# Schizosaccharomyces pombe rpl39 Large ribosomal subunit protein eL39 [P05767]

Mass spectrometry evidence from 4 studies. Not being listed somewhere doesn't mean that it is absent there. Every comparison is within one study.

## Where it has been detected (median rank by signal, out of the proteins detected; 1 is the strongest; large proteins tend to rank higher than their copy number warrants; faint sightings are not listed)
  cultured cells  no. 440 of 2400 (3 studies, 330 to 450)

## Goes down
  phosphate-free medium for 8 h vs before starvation [Schizosaccharomyces pombe whole-cell lysates]: 3.9×
  phosphate-free medium for 12 h vs before starvation [Schizosaccharomyces pombe whole-cell lysates]: 5.7×
  phosphate-free medium for 24 h vs before starvation [Schizosaccharomyces pombe whole-cell lysates]: 9.6×